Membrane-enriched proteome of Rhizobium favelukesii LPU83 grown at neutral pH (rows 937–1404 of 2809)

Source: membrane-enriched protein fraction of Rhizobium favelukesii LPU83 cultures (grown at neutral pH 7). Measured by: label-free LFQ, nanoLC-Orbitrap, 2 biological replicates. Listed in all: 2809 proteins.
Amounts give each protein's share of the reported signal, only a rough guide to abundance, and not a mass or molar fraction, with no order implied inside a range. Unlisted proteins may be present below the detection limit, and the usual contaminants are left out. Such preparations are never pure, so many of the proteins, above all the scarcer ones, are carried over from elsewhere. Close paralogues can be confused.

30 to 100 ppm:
symbol	protein id	protein
aat1	W6R876	Leucyl/phenylalanyl-tRNA--protein transferase
acrD	W6RDG0	Multidrug resistance protein mdtC Multidrug transporter mdtC
adh	W6RHQ2	Alcohol dehydrogenase (NADP+) protein
aglF	W6R6E2	Maltose transport system permease protein malF
alaS1	W6RFQ4	Alanyl-tRNA synthetase
anmK1	W6RAY4	Anhydro-N-acetylmuramic acid kinase
aphB	W6RCQ9	Multi-sensor signal transduction histidine kinase
argJ	W6RGH3	Arginine biosynthesis bifunctional protein ArgJ
aroE	W6R3Z2	Shikimate dehydrogenase (NADP(+))
aroK	W6RZ08	Shikimate kinase
aroQ	W6RAW1	3-dehydroquinate dehydratase
aspB1	W6R617	Aspartate aminotransferase
aspH	W6REP4	Aspartyl/asparaginyl beta-hydroxylase
bacA	W6RCS5	Bacteroid development protein bacA
betB	W6R8R2	NAD/NADP-dependent betaine aldehyde dehydrogenase
betC	W6R6R7	Choline sulfatase protein
bkdR3	W6RE10	Bkd operon transcriptional regulator
ccmA	W6RGX2	Cytochrome c biogenesis ATP-binding export protein CcmA
ccmE	W6R993	Cytochrome c-type biogenesis protein CcmE
ccrM	W6RQS6	Methyltransferase
celA	W6RJE0	Cellulose synthase (UDP-forming)
cheW3	W6RHU9	Chemotaxis protein cheW
cmoA	W6REI2	tRNA (cmo5U34)-methyltransferase
cobC	W6RA32	Putative pyridoxal-phosphate-dependent aminotransferase protein
cobD	W6RBU7	Cobalamin biosynthesis protein CobD
cobF	W6RL94	Precorrin-6A synthase
cobG	W6RRW7	Precorrin-3B synthase
cobI	W6S5M9	Precorrin-2 C(20)-methyltransferase
cobL	W6RRW2	Precorrin-6Y C-5,15-methyltransferase
cobO	W6RGD9	Cob(I)yrinic acid a,c-diamide adenosyltransferase
corA	W6R8D8	Magnesium transport protein corA
cpaC	W6RNQ1	Pilus assembly secretion protein
cpdB	W6RAZ4	Bifunctional 2,3-cyclic nucleotide 2-phosphodiesterase/3-nucleotidase periplasmic protein
crtB	W6RFU2	Phytoene synthase
cscR	W6RKG3	LacI family transcriptional regulator
cya1	W6RBB5	Adenylate cyclase protein
cyaB1	W6REM4	Adenylate cyclase protein
cysD3	W6R7N0	O-acetylhomoserine (Thiol)-lyase
dac	W6RBC7	D-alanyl-D-alanine carboxypeptidase (Penicillin-binding protein 5/6)
dacF1	W6RQN8	D-alanyl-D-alanine carboxypeptidase (Penicillin-binding protein 5/6)
dadA3	W6R5L3	D-amino-acid dehydrogenase
dadB	W6SAK6	Alanine racemase
dapD	W6R4E2	2,3,4,5-tetrahydropyridine-2,6-dicarboxylate N-succinyltransferase
dcd	W6R5V3	dCTP deaminase
dcp	W6RGU8	Peptidyl-dipeptidase Dcp
ddl	W6RDJ1	D-alanine--D-alanine ligase
degQ	W6R7L3	Serine protease
deoB	W6RB06	Phosphopentomutase
djlA	W6RDK9	DnaJ-like protein djlA
dnaQ	W6RN93	DNA polymerase III subunit epsilon
dsb	W6RH88	UPF0413 protein
dusA	W6RA65	tRNA-dihydrouridine(20/20a) synthase
edd	W6R6E6	Phosphogluconate dehydratase
engB	W6RBY0	Probable GTP-binding protein EngB
envZ3	W6RDN2	Integral membrane sensor signal transduction histidine kinase
exoH	W6RF15	Succinoglycan biosynthesis protein exoH
exoP1	W6R9W3	Putative transmembrane succinoglycan biosynthesis transport protein
fabF	W6R837	3-oxoacyl-[acyl-carrier-protein] synthase 2
flbT	W6R809	Probable flagellum biosynthesis repressor protein FlbT
fliI	W6R7Y5	Flagellum-specific ATP synthase
fliL	W6R7Z2	Flagellar FliL protein
folD	W6RQ81	Bifunctional protein FolD
folP	W6RGU4	Dihydropteroate synthase
frcK	W6R4G8	Pantothenate kinase
ftsX	W6RDX6	Cell division protein
fucU	W6R4G4	L-fucose mutarotase
fumC	W6RUA7	Fumarate hydratase class II
gabD	W6S1U0	Succinate-semialdehyde dehydrogenase
gabD5	W6RVS5	Succinate-semialdehyde dehydrogenase
gabDch	W6R4F5	Succinate-semialdehyde dehydrogenase protein
gabT	W6RAV0	4-aminobutyrate aminotransferase
galE	W6RP08	UDP-glucose 4-epimerase
galE3	W6RA21	NAD-dependent epimerase/dehydratase
gid	W6R9G1	Methylenetetrahydrofolate--tRNA-(uracil-5-)-methyltransferase TrmFO
glcB	W6RAP9	Malate synthase G
glgX	W6REF0	Glycogen operon protein GlgX homolog
gnd	W6RJP8	6-phosphogluconate dehydrogenase
gno	W6RWA6	Gluconate 5-dehydrogenase
gntK	W6RQB0	Gluconokinase
gph	W6RQF8	Phosphoglycolate phosphatase
gph1	W6RB03	Phosphoglycolate phosphatase
gsh1	W6R6L4	Glutamate-cysteine ligase
gshB	W6R543	Glutathione synthetase
gst	W6R8S6	Glutathione-S-transferase
gstA3	W6RGV0	Glutathione S-transferase
gstB	W6R681	Glutathione S-transferase
hemA	W6RKV1	5-aminolevulinate synthase
hemC	W6RFE1	Porphobilinogen deaminase
hisD	W6RCM3	Histidinol dehydrogenase
hndI	W6RC17	Multidrug ABC transporter, ATP-binding protein
hslO	W6RPR4	33 kDa chaperonin
hutH	W6R478	Histidine ammonia-lyase protein
hutH1	W6S9S8	Histidine ammonia-lyase
idhA	W6RBR7	Myo-inositol 2-dehydrogenase
ileS	W6R8B2	Isoleucine--tRNA ligase
ilvA1	W6RFP1	L-threonine dehydratase
ilvA3	W6RCZ6	Threonine dehydratase
ilvD	W6RA79	Dihydroxy-acid dehydratase
ispDF	W6RD08	Bifunctional enzyme IspD/IspF
ispE	W6R8F2	4-diphosphocytidyl-2-C-methyl-D-erythritol kinase
ispH	W6R8M3	4-hydroxy-3-methylbut-2-enyl diphosphate reductase
kdpE	W6RET6	Two-component response regulator
leuA	W6RIH3	2-isopropylmalate synthase
lexA	W6RD26	LexA repressor
lgt	W6RE38	Prolipoprotein diacylglyceryl transferase
ligT	W6RZ97	RNA 2,3-cyclic phosphodiesterase
lnt	W6R5A5	Apolipoprotein N-acyltransferase
lpsD1	W6RB82	Putative lipopolysaccharide core biosynthesis glycosyl transferase protein
lpsD3	W6RIB8	Putative lipopolysaccharide core biosynthesis glycosyl transferase protein
LPU83_0001	W6R2X0	Putative pyruvate, phosphate dikinase regulatory protein
LPU83_0053	W6R444	Putative conserved protein
LPU83_0054	W6R5R5	Putative conserved protein
LPU83_0068	W6R454	Diguanylate cyclase with GAF sensor
LPU83_0089	W6R5U5	Cephalosporin hydroxylase
LPU83_0091	W6R349	NAD-dependent epimerase/dehydratase family protein
LPU83_0106	W6R363	Putative sugar kinase protein
LPU83_0124	W6R5X5	Putative conserved protein
LPU83_0134	W6R5Y1	Putative conserved protein
LPU83_0209	W6RAZ1	Putative leucine aminopeptidase protein
LPU83_0255	W6RB76	Putative peptide ABC transporter, permease protein
LPU83_0264	W6R3S0	Putative short-chain dehydrogenase protein
LPU83_0310	W6RBC0	Putative hydrolase protein
LPU83_0317	W6R6J3	Putative aldo/keto reductase family oxidoreductase
LPU83_0326	W6R4Y7	Putative methyltransferase
LPU83_0328	W6RNZ4	Transmembrane protein
LPU83_0366	W6R518	Putative conserved protein
LPU83_0371	W6R523	Putative conserved protein
LPU83_0471	W6R5B6	Putative universal stress protein
LPU83_0482	W6R6Z4	Histidine kinase
LPU83_0485	W6RBU1	Putative SAM-dependent methyltransferase
LPU83_0489	W6R4C5	Lipopolysaccharide assembly protein A domain-containing protein
LPU83_0500	W6RBV7	Putative DNA recombination protein
LPU83_0512	W6R724	Putative hydrolase protein
LPU83_0518	W6RPE2	Putative conserved protein
LPU83_0567	W6R5L8	Ribose transport system ATP-binding protein
LPU83_0636	W6R4R2	Uncharacterized protein
LPU83_0668	W6RCC3	Glycosyl transferase family 2
LPU83_0669	W6R5W5	Putative glycosyltransferase epsH
LPU83_0673	W6RCC9	Membrane-bound lytic murein transglycosylase F
LPU83_0686	W6RPU8	Alkyl hydroperoxide reductase AhpD
LPU83_0700	W6R7L9	Transmembrane protein
LPU83_0734	W6R626	Putative glycosyltransferase C2F3.01
LPU83_0738	W6R565	DUF2948 family protein
LPU83_0758	W6RQ29	histidine kinase
LPU83_0830	W6RCX2	Uncharacterized protein
LPU83_0909	W6R877	Ribosomal RNA small subunit methyltransferase E
LPU83_0911	W6R5P0	Nudix hydrolase 17, mitochondrial AtNUDT17
LPU83_0959	W6R8C9	Ethylene receptor
LPU83_0991	W6R5W0	Uncharacterized protein
LPU83_1011	W6R5X4	D-2-hydroxyglutarate dehydrogenase, mitochondrial
LPU83_1027	W6RDE3	Pirin-like protein
LPU83_1096	W6R647	DUF1499 domain-containing protein
LPU83_1136	W6R8T0	Protein erfK/srfK
LPU83_1150	W6R7B1	Leukotoxin translocation ATP-binding protein lktB
LPU83_1187	W6RR22	DUF4407 domain-containing protein
LPU83_1206	W6R8Z9	UPF0061 protein LPU83_1206
LPU83_1243	W6R6N2	DUF1254 domain-containing protein
LPU83_1266	W6R998	Uncharacterized protein
LPU83_1287	W6RRF7	Putative lipid kinase yegS-like
LPU83_1343	W6RRJ3	Aldo-keto reductase family 1 member C1 homolog
LPU83_1372	W6R9J0	2-isopropylmalate synthase
LPU83_1391	W6R829	Multidrug resistance protein A homolog
LPU83_1463	W6RRW4	Glycosyl transferase
LPU83_1477	W6R9U6	Metal-binding protein
LPU83_1491	W6RER4	Glycogen synthase
LPU83_1542	W6R8H5	Transmembrane protein
LPU83_1638	W6RSP9	Unspecific monooxygenase
LPU83_1756	W6RT21	UPF0173 metal-dependent hydrolase LPU83_1756
LPU83_1766	W6RT28	Protease synthase and sporulation negative regulatory protein
LPU83_1770	W6RAV6	NADH dehydrogenase
LPU83_1771	W6RT33	Putative conserved protein
LPU83_1812	W6RT68	Insertion element IS630
LPU83_1887	W6R9F6	Putative conserved protein
LPU83_1936	W6R8L8	Glycosyl transferase family 2e
LPU83_1944	W6RFY7	Putative conserved protein
LPU83_2041	W6RG66	NADP-dependent L-sorbosone dehydrogenase protein
LPU83_2045	W6R8U1	Putative sugar ABC transporter
LPU83_2050	W6R8U5	Short-chain dehydrogenase/reductase SDR
LPU83_2088	W6RBP4	Putative conserved protein
LPU83_2092	W6RA02	Putative conserved protein
LPU83_2110	W6R914	Ubiquinone/menaquinone biosynthesis methyltransferase
LPU83_2130	W6R935	Hydroxymyristoyl-[acyl-carrier-protein]dehydratase
LPU83_2142	W6RA49	Transcriptional regulator protein, LacI family
LPU83_2149	W6RU24	Putative oxidoreductase protein
LPU83_2150	W6R952	Putative aldo/keto reductase
LPU83_2174	W6RU49	Acyl-CoA hydrolase protein
LPU83_2175	W6R976	Methyl-accepting chemotaxis sensory transducer
LPU83_2190	W6R992	Putative conserved protein
LPU83_2210	W6R9B7	ABC transporter, membrane spanning protein
LPU83_2213	W6RC46	Ubiquinone/menaquinone biosynthesis methyltransferase ubiE
LPU83_2217	W6RAD6	Glutathione S-transferase
LPU83_2247	W6RAI9	Uncharacterized protein
LPU83_2259	W6RUE5	Phosphate import ATP-binding protein pstB
LPU83_2265	W6R9M1	Secreted Zn-dependent protease
LPU83_2290	W6R9P6	DNA translocase ftsK
LPU83_2303	W6RCE3	Serine hydroxymethyltransferase Serine methylase
LPU83_2311	W6RGX0	Putative hydrolase ydeN
LPU83_2317	W6RAX2	Leucine-specific-binding protein LS-BP
LPU83_2318	W6RCF9	4-hydroxyphenylacetate-3-hydroxylase small chain
LPU83_2319	W6RUK9	ATP-dependent Clp protease ATP-binding subunit clpX
LPU83_2340	W6R9U4	UPF0195 protein
LPU83_2353	W6RCJ1	ATP synthase mitochondrial F1 complex assembly factor 2 ATP12 homolog
LPU83_2364	W6RUQ2	Uncharacterized protein
LPU83_2367	W6RB17	Hydroxyacylglutathione hydrolase
LPU83_2381	W6R9Y0	HTH-type transcriptional regulator hmrR Copper efflux regulator
LPU83_2382	W6RH35	Heparan-alpha-glucosaminide N-acetyltransferase catalytic domain-containing protein
LPU83_2383	W6RB29	Transmembrane protein
LPU83_2435	W6RCQ6	Putative macrolide-specific efflux protein macA
LPU83_2464	W6RBA5	Bifunctional NAD(P)H-hydrate repair enzyme
LPU83_2508	W6RA80	Transposase
LPU83_2531	G3GMT3	Oxidoreductase
LPU83_2565	W6RBJ9	Glyoxalase-like domain-containing protein
LPU83_2583	W6RAF0	ATP-binding protein
LPU83_2610	W6RHL5	tRNA uridine 5-carboxymethylaminomethyl modification enzyme mnmG Glucose-inhibited division protein A
LPU83_2636	W6RHN8	Endonuclease/exonuclease/phosphatase
LPU83_2649	W6RVJ3	Putative HTH-type transcriptional regulator yqhC
LPU83_2655	W6RAL4	Spore coat polysaccharide biosynthesis protein spsD
LPU83_2674	W6RVM3	Helicase HerA central domain-containing protein
LPU83_2710	W6RAQ7	X-Pro aminopeptidase
LPU83_2881	W6RB86	Putative RuBisCO transcriptional regulator
LPU83_2886	W6RB91	YdhG-like domain-containing protein
LPU83_2941	W6RBE7	Lipid A export ATP-binding/permease protein msbA
LPU83_2945	W6RWD8	PhoU domain-containing protein
LPU83_2951	W6RBF7	Putative Nudix hydrolase nudL
LPU83_2960	W6RWF4	Putative N-acetyltransferase yjhQ
LPU83_2963	W6RCM9	Metallophosphoesterase
LPU83_3030	W6RWM9	Cytochrome c domain-containing protein
LPU83_3057	W6RIN5	Transglutaminase-like domain-containing protein
LPU83_3089	W6RCZ8	cGMP-gated cation channel alpha-1 CNG channel alpha-1
LPU83_3142	W6RBY7	DUF2325 domain-containing protein
LPU83_3143	W6RIU6	Myosin-IXb Unconventional myosin-9b
LPU83_3150	W6RER3	DUF883 domain-containing protein
LPU83_3163	W6RIW4	HTH-type transcriptional regulator rutR Rut operon repressor
LPU83_3167	W6RC13	Spermidine/putrescine import ATP-binding protein potA
LPU83_3171	W6RX26	Multidrug resistance protein mdtA Multidrug transporter mdtA
LPU83_3213	W6RJ02	Histidine phosphotransferase ChpT
LPU83_3223	W6RJ14	GCN5-related N-acetyltransferase
LPU83_3236	W6RXA9	Alpha/beta hydrolase fold-3 domain-containing protein
LPU83_3237	W6RC72	Putative RuBisCO transcriptional regulator
LPU83_3242	W6RC76	Putative 3-methyladenine DNA glycosylase
LPU83_3325	W6RF94	Probable membrane transporter protein
LPU83_3339	W6RDR8	Cyclic di-GMP-binding protein
LPU83_3380	W6RFD4	HTH luxR-type domain-containing protein
LPU83_3442	W6RXU5	Probable transcriptional regulatory protein LPU83_3442
LPU83_3483	W6RCX5	UPF0339 protein
LPU83_3517	W6RY03	Uncharacterized protein
LPU83_3532	W6RY15	Prolyl-tRNA synthetase
LPU83_3550	W6REA7	Inner membrane protein ybbJ
LPU83_3555	W6REB0	DUF459 domain-containing protein
LPU83_3569	W6RJZ9	Alkaline phosphatase synthesis transcriptional regulatory protein phoP
LPU83_3574	W6RD55	Secreted protein
LPU83_3617	W6RFZ3	N-acyl amino acid synthase FeeM catalytic core domain-containing protein
LPU83_3704	W6RDI8	Putative DNA repair methyltransferase
LPU83_3738	W6RYN3	Efflux transporter, RND family, MFP subunit
LPU83_3761	W6REW9	Peptidase M23
LPU83_3775	W6RKI9	Putative transmembrane protein
LPU83_3778	W6RYT8	Putative oxidoreductase protein
LPU83_3783	W6RYV3	SAM-dependent methyltransferase protein
LPU83_3791	W6RF28	BioF2-like acetyltransferase domain-containing protein
LPU83_3792	W6RGH7	Acetyl-CoA synthetase
LPU83_3806	W6RKQ5	Short chain dehydrogenase
LPU83_3808	W6RGI9	Corrinoid adenosyltransferase
LPU83_3841	W6RKT1	Putative conserved protein
LPU83_3871	W6RE09	Putative transcriptional regulator protein, LacI family
LPU83_3896	W6RE28	Putative oxidoreductase protein
LPU83_3997	W6RL29	2,5-diketo-D-gluconate reductase
LPU83_4002	W6RL33	Outer-membrane lipoprotein carrier protein
LPU83_4043	W6RL68	FAD dependent oxidoreductase
LPU83_4096	W6RZM6	Putative amino acid ABC transporter, permease protein
LPU83_4097	W6REL8	Amino acid transport system ATP-binding protein
LPU83_4098	W6RLB3	NADPH-dependent FMN reductase
LPU83_4106	W6RZN6	Putative L-serine/threonine dehydratase proteinit
LPU83_4122	W6REP7	Putative metalloendopeptidase protein
LPU83_4194	W6RLK0	Putative conserved protein
LPU83_4195	W6RG49	Propionyl-CoA synthetase
LPU83_pLPU83a_0048	W6RGC2	Putative chromosome partitioning protein
LPU83_pLPU83a_0051	W6RF36	Acyl-homoserine-lactone synthase
LPU83_pLPU83a_0146	V5RE33	Dienelactone hydrolase-related enzyme
LPU83_pLPU83a_0148	V5REZ4	Putative transmembrane protein
LPU83_pLPU83b_0061	W6S0Q2	GCN5-like N-acetyltransferase
LPU83_pLPU83b_0090	W6RH04	Peptidase S58 DmpA
LPU83_pLPU83b_0109	W6RME1	MurR/RpiR family transcriptional regulator
LPU83_pLPU83b_0310	W6RMZ8	REase AHJR-like domain-containing protein
LPU83_pLPU83b_0373	W6RJ81	ROK family protein
LPU83_pLPU83b_0386	W6S1P5	ATP-grasp domain-containing protein
LPU83_pLPU83b_0415	W6RJD3	GntR family transcriptional regulator
LPU83_pLPU83b_0433	W6RNI2	HipA domain-containing protein
LPU83_pLPU83c_0107	W6RIH8	sn-glycerol-3-phosphate import ATP-binding protein ugpC
LPU83_pLPU83c_0127	W6RIK0	Protein tyrosine phosphatase
LPU83_pLPU83c_0156	W6RPE0	MEKHLA domain-containing protein
LPU83_pLPU83c_0250	W6RHX7	Short-chain dehydrogenase/reductase SDR
LPU83_pLPU83c_0298	W6RKL4	Outer membrane protein beta-barrel domain-containing protein
LPU83_pLPU83c_0338	W6RKS0	Transcriptional activator protein czcR
LPU83_pLPU83c_0350	W6RI52	Filamentation induced by cAMP protein Fic
LPU83_pLPU83c_0456	W6RQ89	NUDIX hydrolase
LPU83_pLPU83c_0466	W6RQ98	Putative HTH-type transcriptional regulator in instable DNA locus ORF 1
LPU83_pLPU83c_0487	W6RJN4	Uncharacterized protein
LPU83_pLPU83c_0708	W6RM09	Putative HTH-type transcriptional regulator yybE
LPU83_pLPU83c_0728	W6RM35	Dodecin flavoprotein
LPU83_pLPU83c_0751	W6RR32	Putative aldolase
LPU83_pLPU83c_0770	W6RJI3	HTH-type transcriptional regulator kipR Kip operon repressor protein
LPU83_pLPU83d_0019	W6RMD1	Transcriptional regulator
LPU83_pLPU83d_0053	W6RKV7	Pyruvate/2-oxoglutarate dehydrogenase complex, dihydrolipoamide dehydrogenase component
LPU83_pLPU83d_0097	W6RRP5	Phosphatidylserine/phosphatidylglycerophosphate / cardiolipin synthase
LPU83_pLPU83d_0124	W6RMQ4	Methyltransferase, FkbM family
LPU83_pLPU83d_0125	W6S5I3	S-adenosyl-L-methionine methyltransferase
LPU83_pLPU83d_0126	W6RK58	Adenylate cyclase
LPU83_pLPU83d_0128	W6RL38	Family 3 adenylate cyclase
LPU83_pLPU83d_0132	W6RRS8	ABC-type dipeptide/oligopeptide/nickel transport system, permease component
LPU83_pLPU83d_0135	W6S5J0	Putative glycosyl transferase
LPU83_pLPU83d_0137	W6RRT3	Cyclic nucleotide-binding protein
LPU83_pLPU83d_0138	W6RL47	Arabinose efflux permease family protein
LPU83_pLPU83d_0148	W6RL56	Putative ABC transporter ATP-binding protein y4oS
LPU83_pLPU83d_0178	W6RL80	Sterol desaturase
LPU83_pLPU83d_0198	W6RLA0	Putative transposase protein
LPU83_pLPU83d_0275	W6S5W4	Adenylate/guanylate cyclase with TPR repeats
LPU83_pLPU83d_0350	W6S626	Nucleotidyltransferase-like domain-containing protein
LPU83_pLPU83d_0367	W6RSE9	Helix-turn-helix domain-containing protein
LPU83_pLPU83d_0466	W6RL07	Putative thioredoxin
LPU83_pLPU83d_0504	W6RNU6	HTH-type transcriptional regulator
LPU83_pLPU83d_0518	W6RM91	Transcription regulator
LPU83_pLPU83d_0537	W6RT06	C-terminal processing peptidase
LPU83_pLPU83d_0658	W6RMM9	Secretion protein HlyD family protein
LPU83_pLPU83d_0676	W6S781	Methyl-accepting chemotaxis protein
LPU83_pLPU83d_0768	W6RTQ7	Methyltransferase
LPU83_pLPU83d_0809	W6RN36	Alpha/beta hydrolase fold-3 domain protein
LPU83_pLPU83d_0829	W6RN69	Uncharacterized protein
LPU83_pLPU83d_0847	W6RM65	Uncharacterized protein
LPU83_pLPU83d_0929	W6RNI0	HTH tetR-type domain-containing protein
LPU83_pLPU83d_0933	W6RUE0	Transcriptional regulator
LPU83_pLPU83d_0970	W6RQ85	Dehydrogenase
LPU83_pLPU83d_0974	W6RNM1	Putative secreted protein
LPU83_pLPU83d_1041	W6S8C1	Membrane-anchored protein
LPU83_pLPU83d_1076	W6S8L2	Mannose-6-phosphate isomerase type II C-terminal domain-containing protein
LPU83_pLPU83d_1127	W6RN42	Methyltransferase
LPU83_pLPU83d_1159	W6RP48	Transcriptional regulator
LPU83_pLPU83d_1176	W6S8V3	Two component sensor kinase
LPU83_pLPU83d_1376	W6S9E4	UPF0229 protein LPU83_pLPU83d_1376
LPU83_pLPU83d_1392	W6RNT7	Ubiquinone biosynthesis methyltransferase UbiE
LPU83_pLPU83d_1435	W6RRN5	Glycosyltransferase
LPU83_pLPU83d_1438	W6RW05	Putative glycosyltransferase
LPU83_pLPU83d_1558	W6RWG1	Calpastatin
LPU83_pLPU83d_1560	W6RS28	Amidase, Asp-tRNAAsn/Glu-tRNAGln amidotransferase A subunit
LPU83_pLPU83d_1563	W6RWG6	Spermidine synthase
LPU83_pLPU83d_1572	W6RPI0	IS66 insertion sequence transposase protein
LPU83_pLPU83d_1579	W6RQH8	Uncharacterized protein
LPU83_pLPU83d_1582	W6RPI9	Pyrroline-5-carboxylate reductase
LPU83_pLPU83d_1615	W6RS71	LacI family transcription regulator
LPU83_pLPU83d_1715	W6RSG4	Fido domain-containing protein
LPU83_pLPU83d_1789	W6RR26	Transcriptional regulator
LPU83_pLPU83d_1798	W6RX29	Putative dehydrogenase
LPU83_pLPU83d_1817	W6RQ60	Putative nucleoside-diphosphate sugar epimerase
LPU83_pLPU83d_1819	W6RR59	Transcriptional regulator
LPU83_pLPU83d_1879	W6RRB3	FAD-dependent urate hydroxylase HpyO/Asp monooxygenase CreE-like FAD/NAD(P)-binding domain-containing protein
LPU83_pLPU83d_1898	W6RXF1	Putative oxidoreductase, aryl-alcohol dehydrogenase like protein
luxR3	W6R5C0	Transcriptional activator protein luxR
maiA	W6RCE5	Maleylacetoacetate isomerase
malK3	W6RLY0	Maltose/maltodextrin import ATP-binding protein MalK
malK7	W6SAN0	Maltose/maltodextrin import ATP-binding protein MalK
mclA1	W6R827	Putative chemoreceptor y4fA Methyl-accepting chemotaxis protein
mcpA7	W6RJN7	Putative chemoreceptor y4sI Methyl-accepting chemotaxis protein
mctP	W6RJN8	Solute:Na+ symporter, SSS family
mhpA	W6RDH4	Monooxygenase, FAD-binding
miaA	W6RAN3	tRNA dimethylallyltransferase
minE	W6RNU9	Cell division topological specificity factor
mltB1	W6R5X7	Putative transglycosylase protein
mltB3	W6RHX9	Membrane-bound lytic murein transglycosylase B
mobA	W6RC61	Molybdenum cofactor guanylyltransferase
mocA	W6RPL4	Aldo/keto reductase
mosC	W6RUI5	Membrane protein mosC
mraW	W6RC20	Ribosomal RNA small subunit methyltransferase H
murD	W6RHW8	UDP-N-acetylmuramoylalanine--D-glutamate ligase
murI	W6RCD1	Glutamate racemase
mutM	W6R6U7	Formamidopyrimidine-DNA glycosylase
nagZ	W6R9E3	Beta-N-acetylhexosaminidase
nah	W6RAG6	Monooxygenase FAD-binding
nerA	W6RCF8	N-ethylmaleimide reductase
nifUch1	W6RBS6	Nitrogen fixation protein
nodD2	W6RG68	Nodulation protein D 2
nodW9	W6RP84	Nodulation protein W
nuoE	W6RF54	NADH dehydrogenase I subunit E
nuoI	W6RF57	NADH-quinone oxidoreductase subunit I
nylB	W6RC31	Beta-lactamase
olsA	W6R5B0	Phospholipid/glycerol acyltransferase
omp5	W6RKX8	Outer membrane lipoprotein omp19 homolog
ompA3	W6RC30	Outer membrane protein A Outer membrane protein II
oppD	W6RAQ5	Oligopeptide ABC transporter, ATP-binding protein
oppF	W6R341	Oligopeptide ABC transporter, ATP-binding protein
opuAA	W6RNJ3	Glycine betaine transport ATP-binding protein OpuAA
ordL	W6R5H7	Gamma-glutamylputrescine oxidase
OXP1	W6S5Q6	5-oxoprolinase
pabB	W6RE91	Para-aminobenzoate synthetase component I
panC	W6S9Q1	Pantothenate synthetase
papS	W6RWE3	Polynucleotide adenylyltransferase region
pat	W6RDY5	Phosphinothricin acetyltransferase
pcaQ	W6RL28	HTH-type transcriptional regulator PcaQ
pccA	W6RCK1	Propionyl-CoA carboxylase alpha chain
pccB	W6R9V6	Propionyl-CoA carboxylase beta chain
pcrA	W6R528	DNA helicase
pdxA1	W6R842	4-hydroxythreonine-4-phosphate dehydrogenase
pdxJ	W6RAL9	Pyridoxine 5-phosphate synthase
pepN	W6R7R8	Aminopeptidase N
perM	W6R875	UPF0118 membrane protein
pgi	W6RPH3	Glucose-6-phosphate isomerase
pgl	W6R824	6-phosphogluconolactonase
pgsA	W6R858	CDP-diacylglycerol-glycerol-3-phosphate 3-phosphatidyltransferase
phnM1	W6R3U6	Phosphonate metabolism protein
phoR	W6R7F0	Two-component system, OmpR family, phosphate regulon sensor histidine kinase PhoR
phyR	W6RD64	Phyllosphere-induced regulator phyR
pldB	W6RFU5	Lysophospholipase
pncB	W6RB70	Nicotinate phosphoribosyltransferase
potA5	W6RFD0	Putative spermidine/putrescine transport system ATP-binding protein
prfB	W6RES5	Peptide chain release factor 2
prmA	W6RBY5	Ribosomal protein L11 methyltransferase
prp1	W6RXD9	Serine/threonine protein phosphatase 1
pstA	W6RCA1	Phosphate transport system permease protein pstA
pstC	W6R4R6	Phosphate transport system permease protein pstC
purF	W6REG2	Amidophosphoribosyltransferase
purU	W6R3F7	Formyltetrahydrofolate deformylase
putA	W6SAI2	Bifunctional protein PutA
pyrC3	W6R7U2	Dihydroorotase
pyrE	W6R4H6	Orotate phosphoribosyltransferase
ragB	W6RRD5	Putative sensor histidine kinase transmembrane protein
rbsK3	W6RAU2	Carbohydrate kinase protein
recG	W6RCS3	ATP-dependent DNA helicase RecG
recR	W6R4C2	Recombination protein RecR
ribF	W6R6P4	Riboflavin biosynthesis protein
rlmJ	W6R759	Ribosomal RNA large subunit methyltransferase J
rluD	W6RJ08	Pseudouridine synthase
rnc	W6RRJ1	Ribonuclease 3
rph	W6R596	Ribonuclease PH
rplL	W6RSF4	50S ribosomal protein L7/L12
rpmI	W6R6I8	50S ribosomal protein L35
rpsR	W6R725	30S ribosomal protein S18
rpsT	W6R482	30S ribosomal protein S20
rsmA	W6REI1	Ribosomal RNA small subunit methyltransferase A
rtxD	W6R8U2	Leukotoxin secretion protein D
ruvA	W6RCU7	Holliday junction ATP-dependent DNA helicase RuvA
ruvC	W6RE15	Crossover junction endodeoxyribonuclease RuvC
sbp	W6RRL2	Sulfate-binding protein
sbpA	W6RIN7	Multiple sugar-binding periplasmic protein sbpA Sugar-binding protein A
secG	W6RB55	Obscurin
smoG	W6RYK4	Sorbitol/mannitol ABC transporter permease
sorC	W6RKC2	Deoxyribonucleoside regulator
soxG	W6RK27	Sarcosine oxidase, subunit gamma
SPY3	W6RD90	Putative UDP-N-acetylglucosamine-peptide N-acetylglucosaminyltransferase SPINDLY
sqdB	W6RJL6	NAD-dependent epimerase/dehydratase
ssuD	W6RGL7	Alkanesulfonate monooxygenase
surE	W6RTC5	5-nucleotidase SurE
tatA	W6R8G7	Sec-independent protein translocase protein TatA
tatC	W6R9E8	Sec-independent protein translocase protein TatC
thrC	H6UEQ9	Threonine synthase
thrS	W6R9Z6	Threonine--tRNA ligase
thuK	W6RI83	Alpha-glucoside transport ATP-binding protein aglK
thuR	W6RCB0	LacI family transcriptional regulator
trpF	W6RNA7	N-(5-phosphoribosyl)anthranilate isomerase
trpS	W6RPA4	Tryptophan--tRNA ligase
ubiG1	W6RGE8	Ubiquinone biosynthesis O-methyltransferase
ugpC1	W6RRL7	sn-glycerol-3-phosphate import ATP-binding protein UgpC
ugpC3	W6S691	sn-glycerol-3-phosphate import ATP-binding protein UgpC
uppS	W6RVB1	Isoprenyl transferase
uvrC	W6R9P4	UvrABC system protein C
valS	W6RTB0	Valine--tRNA ligase
xthA3	W6REC4	Exodeoxyribonuclease III
ybgC	W6RCS1	Acyl-CoA thioester hydrolase ybgC
ycgB	W6RRG7	Uncharacterized protein
yegL	W6S0L9	Uncharacterized protein
zwf1	W6RQ86	Glucose-6-phosphate 1-dehydrogenase